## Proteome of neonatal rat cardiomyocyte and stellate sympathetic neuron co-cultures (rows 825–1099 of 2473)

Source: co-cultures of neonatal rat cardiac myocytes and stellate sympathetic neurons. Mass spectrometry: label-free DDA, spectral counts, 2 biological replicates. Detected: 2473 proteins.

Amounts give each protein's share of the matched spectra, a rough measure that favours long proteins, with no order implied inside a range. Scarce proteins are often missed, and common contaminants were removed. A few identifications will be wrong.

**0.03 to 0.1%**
* Add1
* Ank3
* Anxa7
* Ap3b1
* Arl6ip5
* Atp1b3
* Atp5mg
* Chchd3
* Dlst
* Dnajc13
* Dnajc3
* Eef1b2
* Eif3f
* Ergic1
* Erlin2
* Farsa
* Flii
* Gnas
* Gns
* Gpnmb
* Hibadh
* Hsd17b12
* Hsdl2
* Inf2
* Lgals3
* Manba
* Manf
* Map2k1
* Mapre1
* Marcks
* Mb
* Ndufs8
* Nup205
* Obsl1
* Pebp1
* Pkp2
* Plaa
* Ppp2ca
* Prep
* Psmd4
* Rbmx
* Rpl11
* Rpl26
* Sar1a
* Sec22b
* Set
* Slc8a1
* Snrnp70
* Snx2
* Sod1
* Srp72
* Tpt1
* Trip12
* Txnl1

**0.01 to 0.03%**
* Ablim1
* Acox1
* Adh5
* Adk
* Adpgk
* Agk
* Aimp1
* Akap12
* Aldh1a1
* Alyref
* Anp32b
* Anxa4
* Ap1b1
* Ap2a1
* Api5
* Arpc4
* Atad3a
* Atp5if1
* Atp5me
* Atp6v0a1
* Bag3
* Blmh
* Blvrb
* Bzw1
* C1qbp
* Calm1
* Capns1
* Caprin1
* Cast
* Cavin2
* Ccdc47
* Ccn2
* Cd151
* Cdc37
* Cisd1
* Clu
* Cluh
* Cnn2
* Col4a1
* Col4a2
* Coro1b
* Cox5a
* Cul4a
* Dag1
* Dbt
* Dcn
* Dctn2
* Ddah2
* Ddx6
* Dkc1
* Dnajc10
* Dpep1
* Dtna
* Dync1i2
* Dync1li1
* Eci2
* Eif3g
* Eif3i
* Eif4a3
* Eif4b
* Eif5
* Epb41l3
* Esd
* Etf1
* Fabp5
* Fdps
* Fis1
* Fndc3b
* Fth1-ps5
* Fxr1
* G3bp2
* Galk1
* Gart
* Gba1
* Gbe1
* Ggcx
* Gla
* Gna11
* Gps1
* Gpx1
* Grpel1
* Gsdmd
* H1-0
* Hdac2
* Hibch
* Hnrnpa0
* Htra1
* Icam1
* Ikbkap
* Itga7
* Ivd
* Jph2
* Khdrbs1
* Klc1
* Lamp1
* Larp1
* Lcp1
* Lgals3bp
* Man2b1
* Mcam
* Me1
* Mogs
* Mpc2
* Myadm
* Nasp
* Ndrg1
* Ndufb10
* Ndufb9
* Ndufv2
* Nid1
* Nmt1
* Nolc1
* Nsfl1c
* Nsun2
* Nucb1
* Nup155
* Nup93
* P3h3
* Pabpc4
* Pelp1
* Pfas
* Pgrmc1
* Phgdh
* Pi4ka
* Pitpna
* Plbd2
* Plcd1
* Plpp1
* Pofut2
* Ppfibp1
* Prph
* Prps1
* Psat1
* Psip1
* Psma2
* Psma4
* Psma5
* Psmb1
* Psmb5
* Psmd14
* Psme1
* Psme2
* Ptgr1
* Pxdn
* Rab1b
* Rab21
* Rab32
* Rab5b
* Rad23b
* Ralb
* Rbbp7
* Rbm14
* Rbp1
* Rcc2
* rCG_47063
* Rpl18
* Rpl27a
* Rpl30
* Rpl31
* Rpl32
* Rpl37a
* Rpl38
* Rps12l4
* Rps15a
* Rps24
* Rps26
* Rras
* Rsu1
* Sae1
* Safb
* Sccpdh
* Scfd1
* Sdhc
* Sec24c
* Sec63
* Septin8
* Serpine1
* Sf3b2
* Sfxn1
* Sh3gl1
* Slc16a3
* Slc2a1
* Slit3
* Sntb2
* Snx6
* Spcs2
* Sqstm1
* Srm
* Srp54
* Srp68
* Srprb
* Srrt
* Srsf2
* Srsf7
* Ssrp1
* Tcerg1
* Tecr
* Tgfb1i1
* Thop1
* Thrap3
* Tmed7
* Tmed9
* Tmx3
* Top1
* Tpd52l2
* Trim25
* Tsn
* Tuba1c
* Tubb4b
* Twf1
* U2af2
* Ubr4
* Ufl1
* Usp14
* Vasp
* Vps13c
* Vps29
* Washc5
* Ywhab
* Ywhah
* Zmpste24